## Saccharomyces cerevisiae NMA111 Pro-apoptotic serine protease NMA111

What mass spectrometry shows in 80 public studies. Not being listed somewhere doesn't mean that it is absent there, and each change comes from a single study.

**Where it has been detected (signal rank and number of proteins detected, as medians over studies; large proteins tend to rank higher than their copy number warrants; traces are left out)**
- cultured cells — #940 of 3200 (75 studies, middle half 650 to 1300)
- meiotic cells — #1200 of 2600 (1 study)

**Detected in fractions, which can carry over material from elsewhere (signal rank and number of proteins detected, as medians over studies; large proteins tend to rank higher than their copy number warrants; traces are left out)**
- cultured cells, soluble fraction — #570 of 2700 (2 studies, 560 to 580)
- cultured cells, chromatin — #780 of 4600 (1 study)
- cultured cells, cytosol — #640 of 2600 (1 study)
- cultured cells, ER membranes, Rtn1 immunoisolation — #640 of 2300 (1 study)
- cultured cells, insoluble fraction — #780 of 2800 (1 study)
- cultured cells, crude membranes — #1000 of 3500 (1 study)

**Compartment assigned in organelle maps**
- nucleus — yeast cells

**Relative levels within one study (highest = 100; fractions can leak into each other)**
- fractions of cultured cells: whole 100, carbonate-washed membranes 45, crude membranes 38, ER membranes, Rtn1 immunoisolation 36
- fractions of cultured cells: cytosol 100, 1,000 g pellet 19, 24,000 g pellet 15, 3,000 g pellet 15, down to 78,000 g pellet 6

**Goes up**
- nitrogen limitation (C/N 30) vs carbon limitation [Saccharomyces cerevisiae chemostat cultures at dilution rate 0.2 per hour]: 1.6-fold (n=2)
- nitrogen limitation (C/N 50) vs carbon limitation [Saccharomyces cerevisiae chemostat cultures at dilution rate 0.2 per hour]: 1.9-fold (n=2)
- nitrogen limitation (C/N 115) vs carbon limitation [Saccharomyces cerevisiae chemostat cultures at dilution rate 0.2 per hour]: 2-fold (n=2)
- NatA knockout vs wild type, both grown on glycerol [BY4741 yeast cells]: 1.6-fold (n=3)
- 42 °C for 60 min vs 25 °C, Hsf1-depleted Msn2/4-deleted cells [Saccharomyces cerevisiae cells]: 1.8-fold (n=3)
- 2 h recovery vs YPE growth, wild type [Saccharomyces cerevisiae cells]: 1.7-fold (n=3)

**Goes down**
- 37 °C for 60 min vs 25 °C, wild type [Saccharomyces cerevisiae cells]: 3.9-fold (n=3)
- ethanol vs glucose as carbon source, wild type [Saccharomyces cerevisiae cells]: 1.8-fold (n=4)

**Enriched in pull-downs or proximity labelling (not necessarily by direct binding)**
- FLAG-tagged Jlp2 pull-down vs HA-tagged Jlp2 control [anti-FLAG pull-downs from Saccharomyces cerevisiae cells]: 24-fold (n=4)

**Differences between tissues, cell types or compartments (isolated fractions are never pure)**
- Elo3-isolated ER membranes vs whole cell lysate [Saccharomyces cerevisiae cells expressing Elo3 bait grown in SCD complete medium]: 1.8-fold lower (n=3)
- Rtn1-isolated ER membranes vs whole cell lysate [Saccharomyces cerevisiae cells expressing Rtn1 bait grown in SCD complete medium]: 1.4-fold lower (n=3)

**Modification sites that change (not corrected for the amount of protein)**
- S24 phosphorylation (P53920): nitrogen starvation vs exponential growth, wild type [Saccharomyces cerevisiae wild-type cells grown in synthetic dextrose complete medium]: 1.8-fold lower (n=6)
- S25 phosphorylation (P53920): nitrogen starvation vs exponential growth, wild type [Saccharomyces cerevisiae wild-type cells grown in synthetic dextrose complete medium]: 1.9-fold lower (n=6)
- S6 phosphorylation (P53920): nitrogen starvation vs exponential growth, wild type [Saccharomyces cerevisiae wild-type cells grown in synthetic dextrose complete medium]: 1.9-fold lower (n=6)